## MSMEG_5245 – Universal stress protein family protein, Mycolicibacterium smegmatis

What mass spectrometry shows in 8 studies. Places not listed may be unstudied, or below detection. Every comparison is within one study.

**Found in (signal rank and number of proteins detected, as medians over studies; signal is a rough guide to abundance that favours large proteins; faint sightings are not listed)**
* cultured cells	no. 620 of 2800 (7 studies, 120 to 1600)

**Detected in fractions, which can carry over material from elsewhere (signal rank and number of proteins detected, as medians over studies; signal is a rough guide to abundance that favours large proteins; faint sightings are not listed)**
* cultured cells, soluble fraction	no. 240 of 1600 (1 study)

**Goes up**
* altRP complement vs ΔaltRP mutant, both zinc-limited — Mycolicibacterium smegmatis mc2155 altRP deletion mutant complemented with altRP in trans cultures vs Mycolicibacterium smegmatis mc2155 altRP operon deletion mutant cultures — 3.2-fold (n=3)
* heat shock 45 °C for 3 h vs 37 °C, wild type — Mycolicibacterium smegmatis MC2 155 cultures grown in 7H9 medium — 11-fold (n=3)